PE 18:0_18:2

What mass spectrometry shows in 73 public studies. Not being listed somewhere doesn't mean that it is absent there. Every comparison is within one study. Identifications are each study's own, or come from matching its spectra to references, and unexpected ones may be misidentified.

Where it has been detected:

  blood plasma (Homo sapiens) — 12 studies
  liver (Mus musculus) — 8 studies
  blood plasma (Mus musculus) — 5 studies
  heart (Mus musculus) — 4 studies
  blood serum (Homo sapiens) — 2 studies
  MIA PaCa-2 cells (Homo sapiens) — 2 studies
  Hep3B cells (Homo sapiens) — 2 studies
  ear skin (Mus musculus) — 2 studies
  feces (Mus musculus) — 2 studies
  bone marrow-derived macrophages (Mus musculus) — 2 studies
  CD8+ T cells (Mus musculus) — 2 studies
  blood plasma (Rattus norvegicus) — 2 studies
  aerial parts (Arabidopsis thaliana) — 1 study
  shoot (Arabidopsis thaliana) — 1 study
  17CM98 cells (Canis lupus familiaris) — 1 study
  Abram cells (Canis lupus familiaris) — 1 study
  Angus cells (Canis lupus familiaris) — 1 study
  Bliley cells (Canis lupus familiaris) — 1 study
  C2 cells (Canis lupus familiaris) — 1 study
  CML10C2 cells (Canis lupus familiaris) — 1 study
  CML6M cells (Canis lupus familiaris) — 1 study
  CMT12 cells (Canis lupus familiaris) — 1 study
  CMT27 cells (Canis lupus familiaris) — 1 study
  CTAC cells (Canis lupus familiaris) — 1 study
  Cindy-HSA cells (Canis lupus familiaris) — 1 study
  D17 cells (Canis lupus familiaris) — 1 study
  DH82 cells (Canis lupus familiaris) — 1 study
  Den-HSA cells (Canis lupus familiaris) — 1 study
  Gracie cells (Canis lupus familiaris) — 1 study
  HMPOS cells (Canis lupus familiaris) — 1 study
  Jones cells (Canis lupus familiaris) — 1 study
  Kinsey cells (Canis lupus familiaris) — 1 study
  McKinley cells (Canis lupus familiaris) — 1 study
  Moresco cells (Canis lupus familiaris) — 1 study
  Nike cells (Canis lupus familiaris) — 1 study
  OS24 cells (Canis lupus familiaris) — 1 study
  OSA8 cells (Canis lupus familiaris) — 1 study
  PARKS cells (Canis lupus familiaris) — 1 study
  SB cells (Canis lupus familiaris) — 1 study
  STSA-1 cells (Canis lupus familiaris) — 1 study
  Tyler1 cells (Canis lupus familiaris) — 1 study
  Tyler2 cells (Canis lupus familiaris) — 1 study
  Yamane cells (Canis lupus familiaris) — 1 study
  skeletal muscle (Danio rerio) — 1 study
  head (Drosophila melanogaster) — 1 study
  whole body (Haemonchus contortus) — 1 study
  dried blood spots (Homo sapiens) — 1 study
  tongue (Homo sapiens) — 1 study
  subcutaneous adipose tissue (Homo sapiens) — 1 study
  visceral adipose tissue (Homo sapiens) — 1 study
  umbilical cord blood plasma (Homo sapiens) — 1 study
  MDA-MB-231 cells (Homo sapiens) — 1 study
  aortic valve (Homo sapiens) — 1 study
  U2OS cells (Homo sapiens) — 1 study
  MCF-7 cells (Homo sapiens) — 1 study
  T-47D cells (Homo sapiens) — 1 study
  A549 cells (Homo sapiens) — 1 study
  PANC-1 cells (Homo sapiens) — 1 study
  blood (Homo sapiens) — 1 study
  HT-1080 cells (Homo sapiens) — 1 study
  adrenal gland (Mus musculus) — 1 study
  brown adipose tissue (Mus musculus) — 1 study
  eye (Mus musculus) — 1 study
  kidney (Mus musculus) — 1 study
  skeletal muscle (Mus musculus) — 1 study
  small intestine (Mus musculus) — 1 study
  testis (Mus musculus) — 1 study
  white adipose tissue (Mus musculus) — 1 study
  cecal contents (Mus musculus) — 1 study
  cecal contents (Mus musculus with Clostridioides difficile) — 1 study
  retina (Mus musculus) — 1 study
  embryonic fibroblasts (Mus musculus) — 1 study
  lung airways (Mus musculus) — 1 study
  lung (Mus musculus) — 1 study
  lung (Mus musculus with Mycobacterium tuberculosis) — 1 study
  adipose tissue (Mus musculus) — 1 study
  inguinal adipose tissue (Mus musculus) — 1 study
  perigonadal adipose tissue (Mus musculus) — 1 study
  KPC cells (Mus musculus) — 1 study
  tumor allograft (Mus musculus) — 1 study
  bone marrow myeloid cells (Mus musculus) — 1 study
  heart ventricle (Mus musculus) — 1 study
  liver tumor (Mus musculus) — 1 study
  brain (Mus musculus) — 1 study
  spleen (Myotis lucifugus) — 1 study
  spleen (Myotis lucifugus with Pseudogymnoascus destructans) — 1 study
  white adipose tissue (Myotis lucifugus) — 1 study
  aerial parts (Oryza sativa) — 1 study
  blood serum (Rattus norvegicus) — 1 study
  hippocampus (Rattus norvegicus) — 1 study
  gastrocnemius muscle (Rattus norvegicus) — 1 study
  heart (Rattus norvegicus) — 1 study
  kidney (Rattus norvegicus) — 1 study
  lung (Rattus norvegicus) — 1 study
  liver (Rattus norvegicus) — 1 study
  brown adipose tissue (Rattus norvegicus) — 1 study
  white adipose tissue (Rattus norvegicus) — 1 study
  aerial parts (Solanum melongena) — 1 study

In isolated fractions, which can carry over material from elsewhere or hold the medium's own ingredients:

  skeletal muscle, mitochondria (Homo sapiens) — 1 study
  endothelial cells, extracellular vesicles (Mus musculus) — 1 study
  heart, mitochondria (Mus musculus) — 1 study
  skeletal muscle, mitochondria (Mus musculus) — 1 study
  blood plasma, lipoprotein fractions (Mus musculus) — 1 study
  kidney cortex, mitochondria (Rattus norvegicus) — 1 study

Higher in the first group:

  night (ZT17) vs day (ZT5) in db/m mice [EDTA blood plasma of 10-month-old male db/m mice]: 2.2x (n=3)
  after meal vs before meal, control low-fat diet [blood plasma of rats fed a low-fat control diet]: 1.8x (n=10)
  after meal vs before meal, high-fat diet [blood plasma of rats fed a high-fat diet]: 1.8x (n=10)
  high-fat diet vs low-fat control diet, before meal [blood plasma of rats fed a high-fat diet vs blood plasma of rats fed a low-fat control diet]: 2.4x (n=10)
  high-fat diet vs low-fat control diet, after meal [blood plasma of rats fed a high-fat diet vs blood plasma of rats fed a low-fat control diet]: 2.1x (n=10)
  streptozotocin-induced diabetes (16 weeks) vs non-diabetic vehicle [blood plasma of adult male FVB/NJ mice]: 2.6x (n=6)
  Crohn disease vs non-IBD controls [serum of adult people]: 1.6x (n=20)
  acetylated LDL preload vs untreated [bone marrow-derived macrophages from male C57BL/6J mice]: 8x (n=4)
  TLR2 ligand (48 h) vs untreated [bone marrow-derived macrophages from male C57BL/6J mice]: 2.3x (n=4)
  TLR3 ligand (48 h) vs untreated [bone marrow-derived macrophages from male C57BL/6J mice]: 1.7x (n=4)
  TLR4 ligand (48 h) vs untreated [bone marrow-derived macrophages from male C57BL/6J mice]: 2.8x (n=4); this study has 5 more such comparisons
  TLR2 ligand (24 h) vs untreated [bone marrow-derived macrophages differentiated in culture from C57BL/6J mice]: 1.7x (n=4)
  TLR4 ligand (24 h) vs untreated [bone marrow-derived macrophages differentiated in culture from C57BL/6J mice]: 1.6x (n=4)
  TLR7 ligand (24 h) vs untreated [bone marrow-derived macrophages differentiated in culture from C57BL/6J mice]: 2.1x (n=4)
  TLR9 ligand (24 h) vs untreated [bone marrow-derived macrophages differentiated in culture from C57BL/6J mice]: 1.9x (n=4); this study has 4 more such comparisons
  TLR2 ligand (48 h) vs untreated, wild type [bone marrow-derived macrophages from C57BL/6J mice]: 2.7x (n=4)
  TLR3 ligand (48 h) vs untreated, wild type [bone marrow-derived macrophages from C57BL/6J mice]: 1.8x (n=3)
  TLR4 ligand (48 h) vs untreated, wild type [bone marrow-derived macrophages from C57BL/6J mice]: 2.8x (n=4)
  TLR2 ligand (48 h) vs untreated, TRIF knockout [bone marrow-derived macrophages from C57BL/6J mice]: 2.3x (n=4); this study has 2 more such comparisons
  TLR2 ligand (48 h) vs untreated [bone marrow-derived macrophages from C57BL/6J mice]: 2.2x (n=4)
  TLR3 ligand (48 h) vs untreated [bone marrow-derived macrophages from C57BL/6J mice]: 1.6x (n=4)
  TLR4 ligand (48 h) vs untreated [bone marrow-derived macrophages from C57BL/6J mice]: 3x (n=4)
  TLR7 ligand (48 h) vs untreated [bone marrow-derived macrophages from C57BL/6J mice]: 2.7x (n=4); this study has 2 more such comparisons
  interferon-beta vs untreated [bone marrow-derived macrophages from C57BL/6J mice, wild-type]: 2x (n=4)
  interferon-gamma vs untreated [bone marrow-derived macrophages from C57BL/6J mice, wild-type]: 1.7x (n=4)
  TLR3 ligand vs untreated [bone marrow-derived macrophages from C57BL/6J mice, wild-type]: 1.9x (n=4)
  TLR4 ligand vs untreated [bone marrow-derived macrophages from C57BL/6J mice, wild-type]: 3.3x (n=4); this study has 4 more such comparisons
  LPS plus IFNγ vs untreated [bone marrow-derived macrophages from mice]: 3.5x (n=4)
  phosphoethanolamine (1 day) vs control medium [activated OT-I CD8+ T cells from mice expanded in culture]: 3.9x (n=5)
  phosphoethanolamine (3 days) vs control medium [activated OT-I CD8+ T cells from mice expanded in culture]: 3.1x (n=5)
  phosphoethanolamine (5 days) vs control medium [activated OT-I CD8+ T cells from mice expanded in culture]: 3.4x (n=5)
  Fads2 knockout vs wild type [ear skin of 8-10 week old male C57BL/6J mice]: 1.7x (n=3)
  Spade vs wild type at 10 weeks [ear skin of mice at 10 weeks of age]: 2x (n=3)
  Fads2 knockout vs wild type [eye of 8-10 week old male C57BL/6J mice]: 1.7x (n=3)
  high-cellulose purified diet vs low-fiber purified diet, both with anti-PD-1 [feces of female C57BL/6J mice bearing subcutaneous tumors]: 4.7x (n=6)
  high-cellulose purified diet with 8% inulin vs low-fiber purified diet, both with anti-PD-1 [feces of female C57BL/6J mice bearing subcutaneous tumors]: 3.1x (n=6)
  swim training (4 weeks) vs non-swimming [hearts (ventricles) of adult male FVB/N mice]: 1.6x (n=6)
  VLCAD knockout vs wild type, both on high-fat diet and fasted [hearts of seven-month-old male mice on a high-fat diet, fasted 24 h]: 1.7x (n=10)
  dilated cardiomyopathy vs non-transgenic, both on standard chow [ventricles of 26-week-old female mice]: 1.6x (n=8)
  dilated cardiomyopathy vs non-transgenic, both on standard chow [ventricles of 26-week-old male mice]: 1.7x (n=7)
  Fads2 knockout vs wild type [kidney of 8-10 week old male C57BL/6J mice]: 2x (n=3)
  Fads2 knockout vs wild type [liver of 8-10 week old male C57BL/6J mice]: 1.6x (n=3)
  giredestrant (7 days) vs DMSO [human MCF-7 breast cancer cells]: 1.8x (n=4)
  giredestrant (14 days) vs DMSO [human MCF-7 breast cancer cells]: 1.6x (n=4)
  giredestrant (1 nM, 7 days) vs DMSO [human MCF-7 breast cancer cells]: 1.7x (n=4)
  palbociclib (200 nM, 7 days) vs DMSO [human MCF-7 breast cancer cells]: 1.6x (n=4)
  giredestrant plus palbociclib (7 days) vs DMSO [human MCF-7 breast cancer cells]: 2x (n=4)
  Fads2 knockout vs wild type [skeletal muscle of 8-10 week old male C57BL/6J mice]: 2x (n=3)
  giredestrant plus palbociclib (7 days) vs DMSO [human T-47D breast cancer cells]: 1.5x (n=4)
  Fads2 knockout vs wild type [testis of 8-10 week old male C57BL/6J mice]: 4.5x (n=3)
  caPI3K transgene (homozygous) vs non-transgenic, males [ventricles of approximately 20-week-old male FVB/N mice]: 1.6x (n=8)

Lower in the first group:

  alkylglycerol diet vs standard chow, in dilated cardiomyopathy [blood plasma of 26-week-old female mice]: 1.9x (n=7)
  alkylglycerol diet vs standard chow, in non-transgenic mice [blood plasma of 26-week-old female mice]: 1.9x (n=11)
  alkylglycerol diet vs standard chow, in dilated cardiomyopathy [blood plasma of 26-week-old male mice]: 2.1x (n=8)
  pancreatic cancer vs healthy [human blood plasma]: 2.1x (n=104)
  G6pd knockout vs G6pd control [activated splenic naive CD8+ T cells from male C57BL/6J mice, cultured with anti-CD3, anti-CD28 and IL-2 for 24 h]: 17x (n=3)
  oleic acid (24 h) vs basal medium, in wild-type PNPLA3 cells [human Hep3B cells expressing wild-type PNPLA3]: 1.7x (n=12)
  oleic acid (24 h) vs basal medium, in PNPLA3(I148M) cells [human Hep3B cells expressing PNPLA3(I148M)]: 1.7x (n=12)
  chronic 10% CCl4 vs olive oil control [liver of adult male mice]: 1.9x (n=6)